# Ceramides and sphingoid bases in spinal cord myelin of postnatal day 21 wild-type mice

Myelin was purified by subcellular fractionation from the lumbosacral spinal cord of 21-day-old wild-type mice, an age when myelination is still active. A targeted LC-MS/MS panel measured ceramides of different acyl chain lengths together with the sphingoid bases sphingosine and sphinganine and sphingosine-1-phosphate (S1P). Ceramides are the backbone from which myelin galactocerebroside, sulfatide and sphingomyelin are built. These animals are the wild-type controls in a study of kallikrein 6, a serine protease implicated in neurodegeneration after spinal cord injury.

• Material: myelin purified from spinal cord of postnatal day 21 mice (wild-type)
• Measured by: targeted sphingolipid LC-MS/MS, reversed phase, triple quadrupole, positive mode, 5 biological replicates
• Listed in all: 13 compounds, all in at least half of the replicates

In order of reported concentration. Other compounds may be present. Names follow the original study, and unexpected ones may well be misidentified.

• Cer 18:1;O2/18:0
• Cer 18:1;O2/24:1
• Cer 18:1;O2/22:0
• Cer 18:1;O2/20:0
• Cer 18:1;O2/24:0
• Cer 18:0;O2/18:0
• S1P
• Sphingosine
• Cer 18:1;O2/16:0
• Sphinganine
• Cer 18:1;O2/18:1
• Cer 18:1;O2/14:0
• Cer 18:0;O2/16:0	found in 4 of 5

Ceramide with an 18-carbon stearoyl chain (Cer 18:1;O2/18:0) leads the panel, followed by the very-long-chain nervonoyl species Cer 18:1;O2/24:1, which is characteristic of myelin. Dihydroceramides with a saturated sphinganine backbone (18:0;O2) sit well below their sphingosine-based counterparts. Galactocerebroside, sulfatide and sphingomyelin, the main myelin sphingolipids, are not part of this panel.